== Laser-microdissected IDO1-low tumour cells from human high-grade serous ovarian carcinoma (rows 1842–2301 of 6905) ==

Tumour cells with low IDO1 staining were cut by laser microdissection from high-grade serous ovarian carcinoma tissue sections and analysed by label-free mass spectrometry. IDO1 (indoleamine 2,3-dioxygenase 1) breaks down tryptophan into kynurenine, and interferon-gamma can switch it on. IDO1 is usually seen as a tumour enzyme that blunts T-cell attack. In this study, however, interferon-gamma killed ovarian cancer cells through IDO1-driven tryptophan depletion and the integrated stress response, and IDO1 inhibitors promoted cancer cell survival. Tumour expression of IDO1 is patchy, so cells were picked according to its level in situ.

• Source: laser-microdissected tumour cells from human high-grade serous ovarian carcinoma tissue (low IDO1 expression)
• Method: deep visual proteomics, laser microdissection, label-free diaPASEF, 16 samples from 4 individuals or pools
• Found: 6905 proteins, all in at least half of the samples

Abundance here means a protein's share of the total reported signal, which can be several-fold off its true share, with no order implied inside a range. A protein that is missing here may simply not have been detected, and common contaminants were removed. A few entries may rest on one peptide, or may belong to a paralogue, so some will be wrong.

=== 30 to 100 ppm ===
gene_name	protein
A2M	Alpha-2-macroglobulin
AAMDC	Mth938 domain-containing protein
AASDHPPT	L-aminoadipate-semialdehyde dehydrogenase-phosphopantetheinyl transferase
ABCB7	Iron-sulfur clusters transporter ABCB7, mitochondrial
ABCD3	ATP-binding cassette sub-family D member 3
ABCF3	ATP-binding cassette sub-family F member 3
ABHD10	Palmitoyl-protein thioesterase ABHD10, mitochondrial
ABI1	Abl interactor 1
ACADS	Short-chain specific acyl-CoA dehydrogenase, mitochondrial
ACOT1	Acyl-coenzyme A thioesterase 1
ACOT9	Acyl-coenzyme A thioesterase 9, mitochondrial
ACOX1	Peroxisomal acyl-coenzyme A oxidase 1
ACSL4	Long-chain-fatty-acid--CoA ligase 4
AFDN	Afadin
AGK	Acylglycerol kinase, mitochondrial
AGO1	Protein argonaute-1
AGR2	Anterior gradient protein 2 homolog
AGTRAP	Type-1 angiotensin II receptor-associated protein
ALCAM	CD166 antigen
ALG2	Alpha-1,3/1,6-mannosyltransferase ALG2
ANPEP	Aminopeptidase N
ANXA3	Annexin A3
AP1M1	AP-1 complex subunit mu-1
AP1M2	AP-1 complex subunit mu-2
AP3B1	AP-3 complex subunit beta-1
APOA4	Apolipoprotein A-IV
APOE	Apolipoprotein E
AQR	RNA helicase aquarius
ARFIP1	Arfaptin-1
ARL2	ADP-ribosylation factor-like protein 2
ARL3	ADP-ribosylation factor-like protein 3
ARMC10	Armadillo repeat-containing protein 10
ARPC5L	Actin-related protein 2/3 complex subunit 5-like protein
ASH2L	Set1/Ash2 histone methyltransferase complex subunit ASH2
ATAD1	Outer mitochondrial transmembrane helix translocase
ATOX1	Copper transport protein ATOX1
ATP5MK	ATP synthase F(0) complex subunit k, mitochondrial
ATP6V1B2	V-type proton ATPase subunit B, brain isoform
BBOX1	Gamma-butyrobetaine dioxygenase
BCAT2	Branched-chain-amino-acid aminotransferase, mitochondrial
BCS1L	Mitochondrial chaperone BCS1
BEND7	BEN domain-containing protein 7
BOP1	Ribosome biogenesis protein BOP1
BRD4	Bromodomain-containing protein 4
BTAF1	TATA-binding protein-associated factor 172
C11orf98	Uncharacterized protein C11orf98
CASP8	Caspase-8
CBX5	Chromobox protein homolog 5
CC2D1A	Coiled-coil and C2 domain-containing protein 1A
CC2D2A	Coiled-coil and C2 domain-containing protein 2A
CCDC124	Coiled-coil domain-containing protein 124
CCDC47	PAT complex subunit CCDC47
CCNK	Cyclin-K
CD2AP	CD2-associated protein
CDC73	Parafibromin
CDIPT	CDP-diacylglycerol--inositol 3-phosphatidyltransferase
CHMP1A	Charged multivesicular body protein 1a
CHMP3	Charged multivesicular body protein 3
CHMP5	Charged multivesicular body protein 5
CHRAC1	Chromatin accessibility complex protein 1
CIAO2B	Cytosolic iron-sulfur assembly component 2B
CKAP5	Cytoskeleton-associated protein 5
CLPB	Mitochondrial disaggregase
CLPP	ATP-dependent Clp protease proteolytic subunit, mitochondrial
CLPTM1	Putative lipid scramblase CLPTM1
CMTR1	Cap-specific mRNA (nucleoside-2'-O-)-methyltransferase 1
CNOT1	CCR4-NOT transcription complex subunit 1
CNOT3	CCR4-NOT transcription complex subunit 3
COG5	Conserved oligomeric Golgi complex subunit 5
COL1A1	Collagen alpha-1(I) chain
COL6A1	Collagen alpha-1(VI) chain
COL6A3	Collagen alpha-3(VI) chain
COPS3	COP9 signalosome complex subunit 3
COPS4	COP9 signalosome complex subunit 4
COPZ1	Coatomer subunit zeta-1
COQ9	Ubiquinone biosynthesis protein COQ9, mitochondrial
CORO1C	Coronin-1C
CPSF1	Cleavage and polyadenylation specificity factor subunit 1
CPT2	Carnitine O-palmitoyltransferase 2, mitochondrial
CROCC	Rootletin
CRYAB	Alpha-crystallin B chain
CSDE1	Cold shock domain-containing protein E1
CST3	Cystatin-C
CSTF1	Cleavage stimulation factor subunit 1
CTPS2	CTP synthase 2
CUL1	Cullin-1
CUL5	Cullin-5
CWC15	Spliceosome-associated protein CWC15 homolog
CXorf38	Uncharacterized protein CXorf38
CYP51A1	Lanosterol 14-alpha demethylase
CZIB	CXXC motif containing zinc binding protein
DAP	Death-associated protein 1
DCK	Deoxycytidine kinase
DCTN1	Dynactin subunit 1
DCTPP1	dCTP pyrophosphatase 1
DCUN1D5	DCN1-like protein 5
DDI2	Protein DDI1 homolog 2
DDX18	ATP-dependent RNA helicase DDX18
DDX54	ATP-dependent RNA helicase DDX54
DDX56	Probable ATP-dependent RNA helicase DDX56
DHX30	ATP-dependent RNA helicase DHX30
DIABLO	Diablo IAP-binding mitochondrial protein
DIAPH1	Protein diaphanous homolog 1
DLG1	Disks large homolog 1
DMAP1	DNA methyltransferase 1-associated protein 1
DMRT2	Doublesex- and mab-3-related transcription factor 2
DNAAF5	Dynein axonemal assembly factor 5
DNAJC10	DnaJ homolog subfamily C member 10
DNAJC17	DnaJ homolog subfamily C member 17
DNAJC19	Mitochondrial import inner membrane translocase subunit TIM14
DNASE2	Deoxyribonuclease-2-alpha
DNM3	Dynamin-3
DNMT1	DNA (cytosine-5)-methyltransferase 1
DPAGT1	UDP-N-acetylglucosamine--dolichyl-phosphate N-acetylglucosaminephosphotransferase
DPM3	Dolichol-phosphate mannosyltransferase subunit 3
DPP7	Dipeptidyl peptidase 2
DYNC1LI1	Cytoplasmic dynein 1 light intermediate chain 1
ECI2	Enoyl-CoA delta isomerase 2
ECPAS	Proteasome adapter and scaffold protein ECM29
EDC4	Enhancer of mRNA-decapping protein 4
EDF1	Endothelial differentiation-related factor 1
EEFSEC	Selenocysteine-specific elongation factor
EHD1	EH domain-containing protein 1
EHHADH	Peroxisomal bifunctional enzyme
EI24	Etoposide-induced protein 2.4 homolog
EIF1B	Eukaryotic translation initiation factor 1b
EIF2A	Eukaryotic translation initiation factor 2A
EIF2B1	Translation initiation factor eIF2B subunit alpha
EIF2B2	Translation initiation factor eIF2B subunit beta
EMC2	ER membrane protein complex subunit 2
ENOPH1	Enolase-phosphatase E1
ENY2	Transcription and mRNA export factor ENY2
EPS15L1	Epidermal growth factor receptor substrate 15-like 1
ERG28	Ergosterol biosynthetic protein 28 homolog
ERLIN1	Erlin-1
EXOSC4	Exosome complex component RRP41
EXOSC5	Exosome complex component RRP46
FABP3	Fatty acid-binding protein, heart
FADD	FAS-associated death domain protein
FAF1	FAS-associated factor 1
FAM3C	Protein FAM3C
FDFT1	Squalene synthase
FHL2	Four and a half LIM domains protein 2
FKBP5	Peptidyl-prolyl cis-trans isomerase FKBP5
FKBP8	Peptidyl-prolyl cis-trans isomerase FKBP8
FLAD1	FAD synthase
FNTA	Protein farnesyltransferase/geranylgeranyltransferase type-1 subunit alpha
FTSJ3	pre-rRNA 2'-O-ribose RNA methyltransferase FTSJ3
GAA	Lysosomal alpha-glucosidase
GDI1	Rab GDP dissociation inhibitor alpha
GLRX5	Glutaredoxin-related protein 5, mitochondrial
GLYR1	Cytokine-like nuclear factor N-PAC
GMPPA	Mannose-1-phosphate guanylyltransferase regulatory subunit alpha
GNL1	Guanine nucleotide-binding protein-like 1
GNPDA1	Glucosamine-6-phosphate deaminase 1
GORASP2	Golgi reassembly-stacking protein 2
GPAA1	GPI-anchor transamidase component GPAA1
GRB7	Growth factor receptor-bound protein 7
GSTA1/GSTA2	Glutathione S-transferase A1
GSTM1	Glutathione S-transferase Mu 1
GTF3C2	General transcription factor 3C polypeptide 2
GUK1	Guanylate kinase
HDGFL2	Hepatoma-derived growth factor-related protein 2
HGH1	Protein HGH1 homolog
HID1	Protein HID1
HK2	Hexokinase-2
HLA-DMA	HLA class II histocompatibility antigen, DM alpha chain
HMGN3	High mobility group nucleosome-binding domain-containing protein 3
HOMER2	Homer protein homolog 2
HSD17B8	(3R)-3-hydroxyacyl-CoA dehydrogenase
HSF1	Heat shock factor protein 1
HSPBP1	Hsp70-binding protein 1
HTATIP2	Protein HTATIP2
HTRA2	Serine protease HTRA2, mitochondrial
IBA57	Iron-sulfur cluster assembly factor IBA57, mitochondrial
ICAM1	Intercellular adhesion molecule 1
IDH3B	Isocitrate dehydrogenase [NAD] subunit beta, mitochondrial
IER3IP1	Immediate early response 3-interacting protein 1
IFI35	Interferon-induced 35 kDa protein
IGBP1	Immunoglobulin-binding protein 1
IGKV3D-11/IGKV3-11	Immunoglobulin kappa variable 3D-11
ILK	Scaffold protein ILK
IMP4	U3 small nucleolar ribonucleoprotein protein IMP4
IMPA1	Inositol monophosphatase 1
INF2	Inverted formin-2
IRF2BP2	Interferon regulatory factor 2-binding protein 2
ITGAV	Integrin alpha-V
IWS1	Protein IWS1 homolog
KDM1A	Lysine-specific histone demethylase 1A
KIF11	Kinesin-like protein KIF11
KNG1	Kininogen-1
KNOP1	Lysine-rich nucleolar protein 1
L2HGDH	L-2-hydroxyglutarate dehydrogenase, mitochondrial
LAD1	Ladinin-1
LAMB1	Laminin subunit beta-1
LAMB3	Laminin subunit beta-3
LAMTOR4	Ragulator complex protein LAMTOR4
LCLAT1	Lysocardiolipin acyltransferase 1
LCMT1	Leucine carboxyl methyltransferase 1
LEMD2	LEM domain-containing protein 2
LNPEP	Leucyl-cystinyl aminopeptidase
LPCAT1	Lysophosphatidylcholine acyltransferase 1
LPP	Lipoma-preferred partner
LRBA	Lipopolysaccharide-responsive and beige-like anchor protein
LRG1	Leucine-rich alpha-2-glycoprotein
LRPAP1	Alpha-2-macroglobulin receptor-associated protein
LRRK1	Leucine-rich repeat serine/threonine-protein kinase 1
LSM1	U6 snRNA-associated Sm-like protein LSm1
LSR	Lipolysis-stimulated lipoprotein receptor
LSS	Lanosterol synthase
LXN	Latexin
LYRM4	LYR motif-containing protein 4
LZTFL1	Leucine zipper transcription factor-like protein 1
MANF	Mesencephalic astrocyte-derived neurotrophic factor
MAP1LC3A	Microtubule-associated protein 1 light chain 3 alpha
MAP1S	Microtubule-associated protein 1S
MAP2K1	Dual specificity mitogen-activated protein kinase kinase 1
MAP2K3	Dual specificity mitogen-activated protein kinase kinase 3
MARCKS	Myristoylated alanine-rich C-kinase substrate
MBOAT7	Membrane-bound acylglycerophosphatidylinositol O-acyltransferase MBOAT7
MCTP1	Multiple C2 and transmembrane domain-containing protein 1
MDC1	Mediator of DNA damage checkpoint protein 1
MEMO1	Protein MEMO1
MEPCE	7SK snRNA methylphosphate capping enzyme
MIX23	Protein MIX23
MKI67	Proliferation marker protein Ki-67
MMP2	72 kDa type IV collagenase
MMS19	MMS19 nucleotide excision repair protein homolog
MMTAG2	Multiple myeloma tumor-associated protein 2
MPI	Mannose-6-phosphate isomerase
MRPL14	Large ribosomal subunit protein uL14m
MRPL17	Large ribosomal subunit protein bL17m
MRPL24	Large ribosomal subunit protein uL24m
MRPL38	Large ribosomal subunit protein mL38
MRPL46	Large ribosomal subunit protein mL46
MRPS2	Small ribosomal subunit protein uS2m
MRPS23	Small ribosomal subunit protein mS23
MRPS24	Small ribosomal subunit protein uS3m
MRPS28	Small ribosomal subunit protein bS1m
MRRF	Ribosome-recycling factor, mitochondrial
MT-ATP6	ATP synthase F(0) complex subunit a
MT-CO1	Cytochrome c oxidase subunit 1
MTHFD1L	Monofunctional C1-tetrahydrofolate synthase, mitochondrial
MTREX	Exosome RNA helicase MTR4
MTX1	Metaxin-1
MTX2	Metaxin-2
MYDGF	Myeloid-derived growth factor
MYO15A	Unconventional myosin-XV
MYO18B	Unconventional myosin-XVIIIb
MYO6	Unconventional myosin-VI
NAA15	N-alpha-acetyltransferase 15, NatA auxiliary subunit
NAB2	NGFI-A-binding protein 2
NACC1	Nucleus accumbens-associated protein 1
NAE1	NEDD8-activating enzyme E1 regulatory subunit
NAPA	Alpha-soluble NSF attachment protein
NCBP2	Nuclear cap-binding protein subunit 2
NCEH1	Neutral cholesterol ester hydrolase 1
NCOA5	Nuclear receptor coactivator 5
NDUFA4	Cytochrome c oxidase subunit NDUFA4
NDUFA8	NADH dehydrogenase [ubiquinone] 1 alpha subcomplex subunit 8
NDUFAF3	NADH dehydrogenase [ubiquinone] 1 alpha subcomplex assembly factor 3
NDUFAF4	NADH dehydrogenase [ubiquinone] 1 alpha subcomplex assembly factor 4
NDUFB9	NADH dehydrogenase [ubiquinone] 1 beta subcomplex subunit 9
NFIB	Nuclear factor 1 B-type
NHSL3	NHS-like protein 3
NIF3L1	NIF3-like protein 1
NLN	Neurolysin, mitochondrial
NOL7	U3 small nucleolar RNA-associated protein NOL7
NOL9	Polynucleotide 5'-hydroxyl-kinase NOL9
NPC2	NPC intracellular cholesterol transporter 2
NRM	Nurim
NSDHL	Sterol-4-alpha-carboxylate 3-dehydrogenase, decarboxylating
NT5C2	Cytosolic purine 5'-nucleotidase
NT5C3A	Cytosolic 5'-nucleotidase 3A
NUP153	Nuclear pore complex protein Nup153
NUP155	Nuclear pore complex protein Nup155
NUP160	Nuclear pore complex protein Nup160
NUP214	Nuclear pore complex protein Nup214
NUP62	Nuclear pore glycoprotein p62
OCIAD2	OCIA domain-containing protein 2
OCLN	Occludin
ODF2L	Protein BCAP
ORMDL2	ORM1-like protein 2
OXA1L	Mitochondrial inner membrane protein OXA1L
P4HA2	Prolyl 4-hydroxylase subunit alpha-2
PAK1IP1	p21-activated protein kinase-interacting protein 1
PAK2	Serine/threonine-protein kinase PAK 2
PATL1	Protein PAT1 homolog 1
PBDC1	Protein PBDC1
PBRM1	Protein polybromo-1
PBX1	Pre-B-cell leukemia transcription factor 1
PCCA	Propionyl-CoA carboxylase alpha chain, mitochondrial
PCCB	Propionyl-CoA carboxylase beta chain, mitochondrial
PDHX	Pyruvate dehydrogenase protein X component, mitochondrial
PDS5A	Sister chromatid cohesion protein PDS5 homolog A
PFDN1	Prefoldin subunit 1
PFDN5	Prefoldin subunit 5
PHF6	PHD finger protein 6
PHYKPL	5-phosphohydroxy-L-lysine phospho-lyase
PIGS	GPI-anchor transamidase component PIGS
PIK3AP1	Phosphoinositide 3-kinase adapter protein 1
PIN4	Peptidyl-prolyl cis-trans isomerase NIMA-interacting 4
PKN1	Serine/threonine-protein kinase N1
PKN2	Serine/threonine-protein kinase N2
PKP4	Plakophilin-4
PLAA	Phospholipase A-2-activating protein
PLOD2	Procollagen-lysine,2-oxoglutarate 5-dioxygenase 2
PLSCR1	Phospholipid scramblase 1
PM20D2	Xaa-Arg dipeptidase
PMPCB	Mitochondrial-processing peptidase subunit beta
PNKD	Probable thioesterase PNKD
PNO1	RNA-binding protein PNO1
POGLUT1	Protein O-glucosyltransferase 1
POGLUT3	Protein O-glucosyltransferase 3
POLDIP3	Polymerase delta-interacting protein 3
POLR2A	DNA-directed RNA polymerase II subunit RPB1
POLR2K	DNA-directed RNA polymerases I, II, and III subunit RPABC4
PPAT	Amidophosphoribosyltransferase
PPP1CC	Serine/threonine-protein phosphatase PP1-gamma catalytic subunit
PPP2R2A	Serine/threonine-protein phosphatase 2A 55 kDa regulatory subunit B alpha isoform
PPP3CA	Protein phosphatase 3 catalytic subunit alpha
PRKAA1	5'-AMP-activated protein kinase catalytic subunit alpha-1
PRKAR2A	cAMP-dependent protein kinase type II-alpha regulatory subunit
PRKCI	Protein kinase C iota type
PRKRA	Interferon-inducible double-stranded RNA-dependent protein kinase activator A
PRP4K	Serine/threonine-protein kinase PRP4 homolog
PRPF3	U4/U6 small nuclear ribonucleoprotein Prp3
PRPSAP1	Phosphoribosyl pyrophosphate synthase-associated protein 1
PSIP1	PC4 and SFRS1-interacting protein
PSMG1	Proteasome assembly chaperone 1
PSPH	Phosphoserine phosphatase
PTBP3	Polypyrimidine tract-binding protein 3
PTCD3	Small ribosomal subunit protein mS39
PTGFRN	Prostaglandin F2 receptor negative regulator
PTGR2	Prostaglandin reductase 2
PTMS	Parathymosin
PTPN11	Tyrosine-protein phosphatase non-receptor type 11
PTPRA	Receptor-type tyrosine-protein phosphatase alpha
PTPRF	Receptor-type tyrosine-protein phosphatase F
PTRHD1	Putative peptidyl-tRNA hydrolase PTRHD1
PUM1	Pumilio homolog 1
PUM3	Pumilio homolog 3
PURA	Transcriptional activator protein Pur-alpha
PUS7	Pseudouridylate synthase 7 homolog
PWP2	Periodic tryptophan protein 2 homolog
PYCR3	Pyrroline-5-carboxylate reductase 3
PYM1	Partner of Y14 and mago
QNG1	Queuosine 5'-phosphate N-glycosylase/hydrolase
QPRT	Nicotinate-nucleotide pyrophosphorylase [carboxylating]
RAB3GAP2	Rab3 GTPase-activating protein non-catalytic subunit
RAB4A	Ras-related protein Rab-4A
RAE1	mRNA export factor RAE1
RBM15	RNA-binding protein 15
RBM34	RNA-binding protein 34
RBMS1	RNA-binding motif, single-stranded-interacting protein 1
RDH11	Retinol dehydrogenase 11
RDX	Radixin
RFT1	Man(5)GlcNAc(2)-PP-dolichol translocation protein RFT1
RIC8A	Chaperone Ric-8A
RNMT	mRNA cap guanine-N(7) methyltransferase
ROCK2	Rho-associated protein kinase 2
RPIA	Ribose-5-phosphate isomerase
RRM2	Ribonucleoside-diphosphate reductase subunit M2
RRP12	RRP12-like protein
RRP15	RRP15-like protein
RTF1	RNA polymerase-associated protein RTF1 homolog
RUFY1	RUN and FYVE domain-containing protein 1
SAA4	Serum amyloid A-4 protein
SART1	U4/U6.U5 tri-snRNP-associated protein 1
SBDS	Ribosome maturation protein SBDS
SCAMP2	Secretory carrier-associated membrane protein 2
SCFD1	Sec1 family domain-containing protein 1
SCYL1	N-terminal kinase-like protein
SEC23IP	SEC23-interacting protein
SEPHS1	Selenide, water dikinase 1
SF3A2	Splicing factor 3A subunit 2
SH3BP1	SH3 domain-binding protein 1
SHFL	Shiftless antiviral inhibitor of ribosomal frameshifting protein
SIAE	Sialate O-acetylesterase
SIN3A	Paired amphipathic helix protein Sin3a
SIRT5	NAD-dependent protein deacylase sirtuin-5, mitochondrial
SKIC2	Superkiller complex protein 2
SKIC8	Superkiller complex protein 8
SLC1A5	Neutral amino acid transporter B(0)
SLC25A12	Electrogenic aspartate/glutamate antiporter SLC25A12, mitochondrial
SLC3A2	Amino acid transporter heavy chain SLC3A2
SLC67A1	Solute carrier family 67 member A1
SMC4	Structural maintenance of chromosomes protein 4
SNRPB2	U2 small nuclear ribonucleoprotein B''
SNW1	SNW domain-containing protein 1
SNX6	Sorting nexin-6
SRP72	Signal recognition particle subunit SRP72
SRRM1	Serine/arginine repetitive matrix protein 1
SRSF11	Serine/arginine-rich splicing factor 11
SRSF4	Serine/arginine-rich splicing factor 4
STAMBP	STAM-binding protein
STAU1	Double-stranded RNA-binding protein Staufen homolog 1
STUB1	E3 ubiquitin-protein ligase CHIP
STX4	Syntaxin-4
STX7	Syntaxin-7
SUOX	Sulfite oxidase, mitochondrial
SUPT6H	Transcription elongation factor SPT6
SURF4	Surfeit locus protein 4
SUSD2	Sushi domain-containing protein 2
SYMPK	Symplekin
TARS2	Threonine--tRNA ligase, mitochondrial
TBC1D15	TBC1 domain family member 15
TBCD	Tubulin-specific chaperone D
TCEAL4	Transcription elongation factor A protein-like 4
TEX264	Testis-expressed protein 264
THOC2	THO complex subunit 2
THOC3	THO complex subunit 3
THYN1	Thymocyte nuclear protein 1
TJP2	Tight junction protein 2
TM7SF2	Delta(14)-sterol reductase TM7SF2
TMEM167A	Protein kish-A
TMEM94	Transmembrane protein 94
TMOD3	Tropomodulin-3
TMX4	Thioredoxin-related transmembrane protein 4
TNPO3	Transportin-3
TOP2A	DNA topoisomerase 2-alpha
TOR1AIP1	Torsin-1A-interacting protein 1
TPD52L1	Tumor protein D53
TPT1	Translationally-controlled tumor protein
TRIM22	E3 ubiquitin-protein ligase TRIM22
TRIP6	Thyroid receptor-interacting protein 6
TRIQK	Triple QxxK/R motif-containing protein
TRMT10C	tRNA methyltransferase 10 homolog C
TRMT2A	tRNA (uracil-5-)-methyltransferase homolog A
TUT7	Terminal uridylyltransferase 7
TXLNA	Alpha-taxilin
TXNRD2	Thioredoxin reductase 2, mitochondrial
UBAP2L	Ubiquitin-associated protein 2-like
UBE4A	Ubiquitin conjugation factor E4 A
UBXN7	UBX domain-containing protein 7
UCHL5	Ubiquitin carboxyl-terminal hydrolase isozyme L5
UFD1	Ubiquitin recognition factor in ER-associated degradation protein 1
UFM1	Ubiquitin-fold modifier 1
UGT2A1/UGT2A2	UDP-glucuronosyltransferase 2A1
UQCC2	Ubiquinol-cytochrome c reductase complex assembly factor 2
URI1	Unconventional prefoldin RPB5 interactor 1
UROD	Uroporphyrinogen decarboxylase
USP11	Ubiquitin carboxyl-terminal hydrolase 11
USP9X	Ubiquitin carboxyl-terminal hydrolase 9X
UTP18	U3 small nucleolar RNA-associated protein 18 homolog
UTP3	Something about silencing protein 10
VPS13A	Intermembrane lipid transfer protein VPS13A
VPS36	Vacuolar protein-sorting-associated protein 36
VRK1	Serine/threonine-protein kinase VRK1
WDR12	Ribosome biogenesis protein WDR12
WDR36	WD repeat-containing protein 36
WDR37	WD repeat-containing protein 37
WDR70	WD repeat-containing protein 70
YAP1	Transcriptional coactivator YAP1
YARS2	Tyrosine--tRNA ligase, mitochondrial
YLPM1	YLP motif-containing protein 1
YTHDC1	YTH domain-containing protein 1
ZFPL1	Zinc finger protein-like 1
ZFR	Zinc finger RNA-binding protein
ZMAT2	Zinc finger matrin-type protein 2